Title: Proteome of lumbar dorsal root ganglia from 4-week-old female mice one week after sham surgery [1-407 of 9773]

Dorsal root ganglia hold the cell bodies of sensory neurons together with their satellite glia, Schwann cells, connective tissue and blood vessels. The L3 to L5 ganglia, which supply the sciatic nerve, were taken from adolescent female mice seven days after a sham operation, in which the nerve is exposed but left intact. These animals serve as controls for the spared nerve injury model of neuropathic pain.

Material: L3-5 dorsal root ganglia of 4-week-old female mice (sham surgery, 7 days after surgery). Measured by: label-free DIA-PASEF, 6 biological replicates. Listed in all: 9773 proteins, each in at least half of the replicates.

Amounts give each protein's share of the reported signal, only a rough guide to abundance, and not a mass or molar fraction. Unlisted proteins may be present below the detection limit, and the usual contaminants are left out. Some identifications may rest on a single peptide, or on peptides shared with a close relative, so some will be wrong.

gene name	protein	abundance (%)
H4c1	Histone H4	0.55
H2ax/Hist1h2af	Histone H2AX	0.55
Hbb-b1/Hbb-b2	Hemoglobin subunit beta-1	0.49
Nefl	Neurofilament light polypeptide	0.42
Eef1a1/Eef1a2	Elongation factor 1-alpha 1	0.37
Hsp90aa1/Hsp90ab1	Heat shock protein HSP 90-alpha	0.37
Vim	Vimentin	0.36
Actb/Actg1	Actin, cytoplasmic 1	0.36
Alb	Albumin	0.35
Tubb2a/Tubb2b/Tubb4b/…	Tubulin beta-2A chain	0.35
Ina/Nefl/Nefm	Alpha-internexin	0.35
Mpz	Myelin protein P0	0.34
Nefm	Neurofilament medium polypeptide	0.33
H1-2/H1-3	Histone H1.2	0.33
Rps27a/Uba52	Ubiquitin-ribosomal protein eS31 fusion protein	0.32
Hspa8	Heat shock cognate 71 kDa protein	0.32
H3-3a/H3-5/H3c1/…	Histone H3.3	0.31
Eef1a2	Elongation factor 1-alpha 2	0.31
H2ac21/H2ax/Hist1h2af	Histone H2A type 2-B	0.3
Prph/Vim	Peripherin	0.3
Col1a2	Collagen alpha-2(I) chain	0.28
Gapdh	Glyceraldehyde-3-phosphate dehydrogenase	0.28
Slc25a3	Solute carrier family 25 member 3	0.27
Hist1h2af	Histone H2A type 1-F	0.26
Prx	Periaxin	0.26
Col1a1	Collagen alpha-1(I) chain	0.26
Hsp90ab1	Heat shock protein HSP 90-beta	0.25
Pdia3	Protein disulfide-isomerase A3	0.25
Tubb1/Tubb2a/Tubb2b/…	Tubulin beta-1 chain	0.24
Fabp7	Fatty acid-binding protein, brain	0.24
H2bc14/H2bc21/H2bc3	Histone H2B type 1-M	0.23
Tubb5	Tubulin beta-5 chain	0.23
Atp5f1b	ATP synthase F(1) complex catalytic subunit beta, mitochondrial	0.23
Nefh	Neurofilament heavy polypeptide	0.23
Tuba1c	Tubulin alpha-1C chain	0.23
Hspa2/Hspa8	Heat shock-related 70 kDa protein 2	0.23
Rps11	Small ribosomal subunit protein uS17	0.22
Uchl1	Ubiquitin carboxyl-terminal hydrolase isozyme L1	0.22
Ppia	Peptidyl-prolyl cis-trans isomerase A	0.22
Acta1/Actb/Actg1/…	Actin, alpha skeletal muscle	0.22
Cfl1/Cfl2	Cofilin-1	0.21
Ywhag	14-3-3 protein gamma	0.2
Ldhb	L-lactate dehydrogenase B chain	0.2
Ckb	Creatine kinase B-type	0.2
Atp5f1a	ATP synthase F(1) complex subunit alpha, mitochondrial	0.2
Eno1/Eno2/Eno3	Alpha-enolase	0.2
Eef1g	Elongation factor 1-gamma	0.2
Anxa2	Annexin A2	0.19
Tubb3	Tubulin beta-3 chain	0.19
Hspa1a/Hspa1b/Hspa1l/…	Heat shock 70 kDa protein 1A	0.18
Crmp1/Dpysl2/Dpysl3	Dihydropyrimidinase-related protein 1	0.18
Mbp	Myelin basic protein	0.18
Slc25a4	ADP/ATP translocase 1	0.18
Cnp	2',3'-cyclic-nucleotide 3'-phosphodiesterase	0.18
Bloc1s6	Biogenesis of lysosome-related organelles complex 1 subunit 6	0.18
Ywhaz	14-3-3 protein zeta/delta	0.18
Slc25a31/Slc25a4/Slc25a5	ADP/ATP translocase 4	0.18
Tubb4b	Tubulin beta-4B chain	0.17
Hnrnpa2b1	Heterogeneous nuclear ribonucleoproteins A2/B1	0.17
Gfap/Krt4/Krt5/…	Glial fibrillary acidic protein	0.17
Atp1a1/Atp1a2/Atp1a3/…	Sodium/potassium-transporting ATPase subunit alpha-1	0.17
Hspa5	Endoplasmic reticulum chaperone BiP	0.17
Pkm	Pyruvate kinase PKM	0.17
Pura	Transcriptional activator protein Pur-alpha	0.16
Rap1a/Rap1b	Ras-related protein Rap-1A	0.16
Rpl8	Large ribosomal subunit protein uL2	0.16
Rpl23a	Large ribosomal subunit protein uL23	0.16
Rps4x	Small ribosomal subunit protein eS4	0.16
Rps3	Small ribosomal subunit protein uS3	0.15
Rpl10a	Large ribosomal subunit protein uL1	0.15
Hba	Hemoglobin subunit alpha	0.15
Mdh2	Malate dehydrogenase, mitochondrial	0.15
Rps18	Small ribosomal subunit protein uS13	0.15
Mdh1	Malate dehydrogenase, cytoplasmic	0.15
Cs	Citrate synthase, mitochondrial	0.15
Aldoa	Fructose-bisphosphate aldolase A	0.15
Anxa5	Annexin A5	0.15
Tpi1	Triosephosphate isomerase	0.14
Rps9	Small ribosomal subunit protein uS4	0.14
Rps3a	Small ribosomal subunit protein eS1	0.14
Atp1b1	Sodium/potassium-transporting ATPase subunit beta-1	0.14
Eef2	Elongation factor 2	0.14
Ywhae	14-3-3 protein epsilon	0.14
Atp5mg	ATP synthase F(0) complex subunit g, mitochondrial	0.14
Rps8	Small ribosomal subunit protein eS8	0.14
H1-1/H1-2/H1-3/…	Histone H1.1	0.13
Dcn	Decorin	0.13
Ywhab/Ywhaq/Ywhaz	14-3-3 protein beta/alpha	0.13
Rps20	Small ribosomal subunit protein uS10	0.13
Arf1/Arf2/Arf3	ADP-ribosylation factor 1	0.13
Rps7	Small ribosomal subunit protein eS7	0.13
Tbcb	Tubulin-folding cofactor B	0.13
Rps14	Small ribosomal subunit protein uS11	0.13
Dpysl2	Dihydropyrimidinase-related protein 2	0.13
Rpl23	Large ribosomal subunit protein uL14	0.13
Txn	Thioredoxin	0.13
Nid1	Nidogen-1	0.13
Cycs	Cytochrome c, somatic	0.13
Hspd1	60 kDa heat shock protein, mitochondrial	0.12
Lmna	Prelamin-A/C	0.12
Cd9	CD9 antigen	0.12
Tuba3a	Tubulin alpha-3 chain	0.12
Pdha1	Pyruvate dehydrogenase E1 component subunit alpha, somatic form, mitochondrial	0.12
Lamc1	Laminin subunit gamma-1	0.12
Rpl21	Large ribosomal subunit protein eL21	0.12
Tf	Serotransferrin	0.12
Nme1/Nme2	Nucleoside diphosphate kinase A	0.12
Gsn	Gelsolin	0.12
Rpl27	Large ribosomal subunit protein eL27	0.12
Hsp90b1	Endoplasmin	0.12
Eef1b	Elongation factor 1-beta	0.12
Calr	Calreticulin	0.12
Rps13	Small ribosomal subunit protein uS15	0.12
Got2	Aspartate aminotransferase, mitochondrial	0.12
Sfn/Ywhab/Ywhae/…	14-3-3 protein sigma	0.12
Vcp	Transitional endoplasmic reticulum ATPase	0.12
Sod1	Superoxide dismutase [Cu-Zn]	0.12
Hnrnpa3	Heterogeneous nuclear ribonucleoprotein A3	0.12
Rplp0	Large ribosomal subunit protein uL10	0.12
Aco2	Aconitate hydratase, mitochondrial	0.12
Rpl13	Large ribosomal subunit protein eL13	0.12
H1-5	Histone H1.5	0.12
Pmp2	Myelin P2 protein	0.12
Gnb1/Gnb2	Guanine nucleotide-binding protein G(I)/G(S)/G(T) subunit beta-1	0.12
Rpl7a	Large ribosomal subunit protein eL8	0.12
Rpl6	Large ribosomal subunit protein eL6	0.12
Sncg	Gamma-synuclein	0.12
Rps16	Small ribosomal subunit protein uS9	0.11
Ndrg1	Protein NDRG1	0.11
Tkt	Transketolase	0.11
Cltc	Clathrin heavy chain 1	0.11
Gdi1/Gdi2	Rab GDP dissociation inhibitor alpha	0.11
Rpl11	Large ribosomal subunit protein uL5	0.11
Atp5if1	ATPase inhibitor, mitochondrial	0.11
Serpinh1	Serpin H1	0.11
Hnrnph1/Hnrnph2	Heterogeneous nuclear ribonucleoprotein H	0.11
H1-0	Histone H1.0	0.11
Arhgdia	Rho GDP-dissociation inhibitor 1	0.11
Vdac1	Non-selective voltage-gated ion channel VDAC1	0.11
Pgk1/Pgk2	Phosphoglycerate kinase 1	0.11
Slc25a5	ADP/ATP translocase 2	0.11
Reep5	Receptor expression-enhancing protein 5	0.11
Rpl17	Large ribosomal subunit protein uL22	0.11
Rack1	Small ribosomal subunit protein RACK1	0.1
Calm1/Calm2/Calm3	Calmodulin-1	0.1
Dbi	Acyl-CoA-binding protein	0.1
Col6a2	Collagen alpha-2(VI) chain	0.1
Rpl10	Large ribosomal subunit protein uL16	0.1
Rps19	Small ribosomal subunit protein eS19	0.1
Rps25	Small ribosomal subunit protein eS25	0.1
Ezr/Msn/Rdx	Ezrin	0.1
Nipsnap1	Protein NipSnap homolog 1	0.1
Eif4e	Eukaryotic translation initiation factor 4E	0.1
Rpl3	Large ribosomal subunit protein uL3	0.1
Eef1d	Elongation factor 1-delta	0.1
Rps15a	Small ribosomal subunit protein uS8	0.1
Rpl14	Large ribosomal subunit protein eL14	0.1
Rpl4	Large ribosomal subunit protein uL4	0.1
Ywhah	14-3-3 protein eta	0.099
Canx	Calnexin	0.099
Rps23	Small ribosomal subunit protein uS12	0.099
Tuba4a	Tubulin alpha-4A chain	0.099
Col6a1	Collagen alpha-1(VI) chain	0.098
Pygb	Glycogen phosphorylase, brain form	0.098
Prdx1	Peroxiredoxin-1	0.098
Cavin1	Caveolae-associated protein 1	0.097
Hnrnpk	Heterogeneous nuclear ribonucleoprotein K	0.096
Camk2a/Camk2b/Camk2d/…	Calcium/calmodulin-dependent protein kinase type II subunit alpha	0.096
P4hb	Protein disulfide-isomerase	0.094
Tmc7	Transmembrane channel-like protein 7	0.094
Rps10	Small ribosomal subunit protein eS10	0.093
Anxa6	Annexin A6	0.093
Uqcrc2	Cytochrome b-c1 complex subunit 2, mitochondrial	0.093
Lum	Lumican	0.092
Pebp1	Phosphatidylethanolamine-binding protein 1	0.092
Uba1	Ubiquitin-like modifier-activating enzyme 1	0.092
Hspa1l/Hspa2/Hspa5/…	Heat shock 70 kDa protein 1-like	0.091
S100a6	Protein S100-A6	0.09
Actbl2	Beta-actin-like protein 2	0.09
Pdhb	Pyruvate dehydrogenase E1 component subunit beta, mitochondrial	0.09
Cryab	Alpha-crystallin B chain	0.089
Rpl31	Large ribosomal subunit protein eL31	0.089
Lrrc59	Leucine-rich repeat-containing protein 59	0.089
Hnrnpd	Heterogeneous nuclear ribonucleoprotein D0	0.088
Lgals1	Galectin-1	0.088
Mtco2	Cytochrome c oxidase subunit 2	0.088
Marcks	Myristoylated alanine-rich C-kinase substrate	0.087
Rplp2	Large ribosomal subunit protein P2	0.086
Hnrnpu	Heterogeneous nuclear ribonucleoprotein U	0.086
Uba6	Ubiquitin-like modifier-activating enzyme 6	0.086
Rpl22	Large ribosomal subunit protein eL22	0.085
Idh3a	Isocitrate dehydrogenase [NAD] subunit alpha, mitochondrial	0.085
Eif5a/Eif5a2	Eukaryotic translation initiation factor 5A-1	0.085
Glo1	Lactoylglutathione lyase	0.085
Cyb5r3	NADH-cytochrome b5 reductase 3	0.084
Epdr1	Mammalian ependymin-related protein 1	0.084
Tubb4a	Tubulin beta-4A chain	0.083
Hmgb1	High mobility group protein B1	0.083
Ctsd	Cathepsin D	0.083
Rpl7	Large ribosomal subunit protein uL30	0.083
Dpysl3	Dihydropyrimidinase-related protein 3	0.083
Fus	RNA-binding protein FUS	0.083
Rpl5	Large ribosomal subunit protein uL18	0.081
Rpl26	Large ribosomal subunit protein uL24	0.081
Prdx2	Peroxiredoxin-2	0.081
Sptbn1	Spectrin beta chain, non-erythrocytic 1	0.081
Hadha	Trifunctional enzyme subunit alpha, mitochondrial	0.081
Rps2	Small ribosomal subunit protein uS5	0.081
Sptan1	Spectrin alpha chain, non-erythrocytic 1	0.081
Rpl9	Large ribosomal subunit protein uL6	0.08
Dlat	Dihydrolipoyllysine-residue acetyltransferase component of pyruvate dehydrogenase complex, mitochondrial	0.08
Gpi	Glucose-6-phosphate isomerase	0.08
Rpl28	Large ribosomal subunit protein eL28	0.08
Ldha	L-lactate dehydrogenase A chain	0.079
Rps6	Small ribosomal subunit protein eS6	0.079
Epb41l2	Band 4.1-like protein 2	0.079
Map1lc3a/Map1lc3b	Microtubule-associated protein 1 light chain 3 alpha	0.079
Dld	Dihydrolipoyl dehydrogenase, mitochondrial	0.078
Taldo1	Transaldolase	0.078
Pcbp2/Pcbp3	Poly(rC)-binding protein 2	0.078
Rpl37a	Large ribosomal subunit protein eL43	0.078
Rab1A		0.077
Hspb1	Heat shock protein beta-1	0.077
Pgam1	Phosphoglycerate mutase 1	0.076
Rplp1	Large ribosomal subunit protein P1	0.076
Tgfbi	Transforming growth factor-beta-induced protein ig-h3	0.076
Lamb1	Laminin subunit beta-1	0.076
Lap3	Cytosol aminopeptidase	0.076
Eno2	Gamma-enolase	0.076
Hspg2	Basement membrane-specific heparan sulfate proteoglycan core protein	0.076
Atp5f1c	ATP synthase F(1) complex subunit gamma, mitochondrial	0.075
Acat1	Acetyl-CoA acetyltransferase, mitochondrial	0.075
Avil	Advillin	0.075
Actn1/Actn4	Alpha-actinin-1	0.075
Ahcy	Adenosylhomocysteinase	0.074
Map1b	Microtubule-associated protein 1B	0.074
Rps27/Rps27l	Small ribosomal subunit protein eS27	0.074
Naca		0.074
Eprs1	Bifunctional glutamate/proline--tRNA ligase	0.074
Ywhaq	14-3-3 protein theta	0.074
Rps28	Small ribosomal subunit protein eS28	0.074
Pcbp1/Pcbp2/Pcbp3	Poly(rC)-binding protein 1	0.074
Rps12	Small ribosomal subunit protein eS12	0.074
Trap1	Heat shock protein 75 kDa, mitochondrial	0.074
Elavl2/Elavl3/Elavl4	ELAV-like protein 2	0.074
Fbn1	Fibrillin-1	0.073
Rps29	Small ribosomal subunit protein uS14	0.073
Cav1	Caveolin-1	0.073
Glud1	Glutamate dehydrogenase 1, mitochondrial	0.073
Cox4i1	Cytochrome c oxidase subunit 4 isoform 1, mitochondrial	0.073
Vdac2	Non-selective voltage-gated ion channel VDAC2	0.073
Hk1	Hexokinase-1	0.073
Rps5	Small ribosomal subunit protein uS7	0.073
Immt	MICOS complex subunit Mic60	0.073
Tubb2b	Tubulin beta-2B chain	0.072
Rpl12	Large ribosomal subunit protein uL11	0.072
Cds2	Phosphatidate cytidylyltransferase 2	0.072
Dynll1	Dynein light chain 1, cytoplasmic	0.072
Pfn2	Profilin-2	0.072
Dync1h1	Cytoplasmic dynein 1 heavy chain 1	0.072
Ogn	Mimecan	0.071
Aldh2	Aldehyde dehydrogenase, mitochondrial	0.071
Col4a2	Collagen alpha-2(IV) chain	0.071
H2ac20/Hist2h2aa1	Histone H2A type 2-C	0.071
Nup85	Nuclear pore complex protein Nup85	0.071
Atp5f1d	ATP synthase F(1) complex subunit delta, mitochondrial	0.071
Bgn/Dcn	Biglycan	0.071
Rps26	Small ribosomal subunit protein eS26	0.07
Lama2	Laminin subunit alpha-2	0.07
Tppp3	Tubulin polymerization-promoting protein family member 3	0.07
D1Pas1/Ddx3x/Ddx3y	Putative ATP-dependent RNA helicase Pl10	0.07
Ppp2r1a	Serine/threonine-protein phosphatase 2A 65 kDa regulatory subunit A alpha isoform	0.07
Hint1	Adenosine 5'-monophosphoramidase HINT1	0.07
Atp5po	ATP synthase peripheral stalk subunit OSCP, mitochondrial	0.07
Ctsb	Cathepsin B	0.069
Prelp	Prolargin	0.069
Bcas1	Breast carcinoma-amplified sequence 1 homolog	0.069
Hadhb	Trifunctional enzyme subunit beta, mitochondrial	0.069
Hnrnpa1	Heterogeneous nuclear ribonucleoprotein A1	0.069
Rpl30	Large ribosomal subunit protein eL30	0.069
Atp5pd	ATP synthase peripheral stalk subunit d, mitochondrial	0.069
Capzb	F-actin-capping protein subunit beta	0.068
Npm1	Nucleophosmin	0.068
Hnrnpl	Heterogeneous nuclear ribonucleoprotein L	0.068
Septin2	Septin-2	0.067
Cend1	Cell cycle exit and neuronal differentiation protein 1	0.067
Atp5pb	ATP synthase peripheral stalk subunit b, mitochondrial	0.067
Msn	Moesin	0.066
Sod2	Superoxide dismutase [Mn], mitochondrial	0.066
Oxct1	Succinyl-CoA:3-ketoacid coenzyme A transferase 1, mitochondrial	0.066
Uqcrc1	Cytochrome b-c1 complex subunit 1, mitochondrial	0.066
Acot7	Cytosolic acyl coenzyme A thioester hydrolase	0.066
Capg	Macrophage-capping protein	0.066
Rpl34	Large ribosomal subunit protein eL34	0.065
Tex13c1	Testis-expressed protein 13C-1	0.065
Rpl29	Large ribosomal subunit protein eL29	0.065
Atp2a2	Sarcoplasmic/endoplasmic reticulum calcium ATPase 2	0.065
Fasn	Fatty acid synthase	0.065
Tpt1	Translationally-controlled tumor protein	0.065
Gnai1/Gnai2/Gnai3/…	Guanine nucleotide-binding protein G(i) subunit alpha-1	0.065
Thy1	Thy-1 membrane glycoprotein	0.064
Ndufb3	NADH dehydrogenase [ubiquinone] 1 beta subcomplex subunit 3	0.064
Pvalb	Parvalbumin alpha	0.064
Ran/Rasl2-9	GTP-binding nuclear protein Ran	0.064
Lamb2	Laminin subunit beta-2	0.064
Serpinb6	Serpin B6	0.064
Rpl24	Large ribosomal subunit protein eL24	0.064
Rpl18a	Large ribosomal subunit protein eL20	0.064
Gnai2	Guanine nucleotide-binding protein G(i) subunit alpha-2	0.064
Tmed10	Transmembrane emp24 domain-containing protein 10	0.063
Park7	Parkinson disease protein 7 homolog	0.063
Cct6a/Cct6b	T-complex protein 1 subunit zeta	0.063
Skp1	S-phase kinase-associated protein 1	0.063
Ddx39a/Ddx39b	ATP-dependent RNA helicase DDX39A	0.063
Ctsl	Procathepsin L	0.063
Got1	Aspartate aminotransferase, cytoplasmic	0.062
Plec	Plectin	0.062
Ndufa8	NADH dehydrogenase [ubiquinone] 1 alpha subcomplex subunit 8	0.062
Rab11a/Rab11b	Ras-related protein Rab-11A	0.062
Psmb5	Proteasome subunit beta type-5	0.062
Acadl	Long-chain specific acyl-CoA dehydrogenase, mitochondrial	0.062
Actr1a/Actr1b	Alpha-centractin	0.062
Csrp1	Cysteine and glycine-rich protein 1	0.062
Vars1	Valine--tRNA ligase	0.061
S100a10	Protein S100-A10	0.061
St13	Hsc70-interacting protein	0.061
Dnm1/Dnm3	Dynamin-1	0.061
Rps24	Small ribosomal subunit protein eS24	0.061
Rufy3	Protein RUFY3	0.06
Etfa	Electron transfer flavoprotein subunit alpha, mitochondrial	0.06
Glul	Glutamine synthetase	0.06
Slc25a1	Tricarboxylate transport protein, mitochondrial	0.06
Atp12a/Atp1a1/Atp1a2/…	Potassium-transporting ATPase alpha chain 2	0.06
Septin7	Septin-7	0.06
Phb1	Prohibitin 1	0.06
Mapk3	Mitogen-activated protein kinase 3	0.06
Cct4	T-complex protein 1 subunit delta	0.06
Gpd1	Glycerol-3-phosphate dehydrogenase [NAD(+)], cytoplasmic	0.06
Rpl27a	Large ribosomal subunit protein uL15	0.059
Cct5	T-complex protein 1 subunit epsilon	0.059
Mif	Macrophage migration inhibitory factor	0.059
Srsf1	Serine/arginine-rich splicing factor 1	0.059
Myl6	Myosin light polypeptide 6	0.059
Gstm1/Gstm2/Gstm4/…	Glutathione S-transferase Mu 1	0.058
Arl8a/Arl8b	ADP-ribosylation factor-like protein 8A	0.058
Cct8	T-complex protein 1 subunit theta	0.058
Stip1	Stress-induced-phosphoprotein 1	0.058
Ddx17/Ddx5	Probable ATP-dependent RNA helicase DDX17	0.058
Myef2	Myelin expression factor 2	0.058
Vwa5a	von Willebrand factor A domain-containing protein 5A	0.058
Rps21	Small ribosomal subunit protein eS21	0.058
Rhoa/Rhoc	Transforming protein RhoA	0.057
Stmn2	Stathmin-2	0.057
Hspa9	Stress-70 protein, mitochondrial	0.057
Ppib	Peptidyl-prolyl cis-trans isomerase B	0.057
Fabp5	Fatty acid-binding protein 5	0.056
Tpm1/Tpm2/Tpm3	Tropomyosin alpha-1 chain	0.056
Eif4a1/Eif4a2	Eukaryotic initiation factor 4A-I	0.056
Tecr	Very-long-chain enoyl-CoA reductase	0.056
Arf5	ADP-ribosylation factor 5	0.056
Cct3	T-complex protein 1 subunit gamma	0.056
Rpsa	Small ribosomal subunit protein uS2	0.056
Rtn3	Reticulon-3	0.056
Prdx5	Peroxiredoxin-5, mitochondrial	0.055
Mapk1/Mapk3	Mitogen-activated protein kinase 1	0.055
Ptges3	Prostaglandin E synthase 3	0.055
Rpl35	Large ribosomal subunit protein uL29	0.054
Phb2	Prohibitin-2	0.054
Ogdh	2-oxoglutarate dehydrogenase complex component E1	0.054
Nme2	Nucleoside diphosphate kinase B	0.054
Rpn1	Dolichyl-diphosphooligosaccharide--protein glycosyltransferase subunit 1	0.054
Pfn1	Profilin-1	0.054
H2az1/H2az2	Histone H2A.Z	0.054
Ndufs1	NADH-ubiquinone oxidoreductase 75 kDa subunit, mitochondrial	0.054
Ndufa4	Cytochrome c oxidase subunit NDUFA4	0.054
Mag	Myelin-associated glycoprotein	0.054
Rpl13a	Large ribosomal subunit protein uL13	0.054
Cct2	T-complex protein 1 subunit beta	0.054
Sbspon	Somatomedin-B and thrombospondin type-1 domain-containing protein	0.054
Cdc42	Cell division control protein 42 homolog	0.053
Col28a1	Collagen alpha-1(XXVIII) chain	0.053
Camk2b/Camk2d/Camk2g	Calcium/calmodulin-dependent protein kinase type II subunit beta	0.053
Eif1a/Eif1ax	Eukaryotic translation initiation factor 1A	0.053
Nap1l1/Nap1l4	Nucleosome assembly protein 1-like 1	0.053
Atp1a2	Sodium/potassium-transporting ATPase subunit alpha-2	0.053
Myh9	Myosin-9	0.053
Pdia4	Protein disulfide-isomerase A4	0.053
Itih5	Inter-alpha-trypsin inhibitor heavy chain H5	0.053
Fkbp3	Peptidyl-prolyl cis-trans isomerase FKBP3	0.053
Serpina1a/Serpina1b/Serpina1c/…	Alpha-1-antitrypsin 1-1	0.053
Pdia6	Protein disulfide-isomerase A6	0.052
Macroh2a2	Core histone macro-H2A.2	0.052
Rtn4	Reticulon-4	0.052
Atp6v0c	V-type proton ATPase 16 kDa proteolipid subunit c	0.052
S100b	Protein S100-B	0.052
Ndufa13	NADH dehydrogenase [ubiquinone] 1 alpha subcomplex subunit 13	0.052
Rpn2	Dolichyl-diphosphooligosaccharide--protein glycosyltransferase subunit 2	0.052
Septin11/Septin6/Septin8	Septin-11	0.051
Cox6c	Cytochrome c oxidase subunit 6C	0.051
Col4a1	Collagen alpha-1(IV) chain	0.051
Myh11/Myh9	Myosin-11	0.051
Hspa12a	Heat shock 70 kDa protein 12A	0.05
Slc16a1	Monocarboxylate transporter 1	0.05
Ncam1	Neural cell adhesion molecule 1	0.05
Acaa2	3-ketoacyl-CoA thiolase, mitochondrial	0.05
Vapb	Vesicle-associated membrane protein-associated protein B	0.05
Vat1l	Synaptic vesicle membrane protein VAT-1 homolog-like	0.05

Neurofilament subunits, alpha-internexin, peripherin and the neuronal tubulin beta-3 rank near the top, reflecting the large sensory neuron bodies and their axons. Myelin protein P0 and periaxin come from myelinating Schwann cells, and collagen I from the ganglion capsule. Hemoglobin and albumin indicate blood retained in the tissue.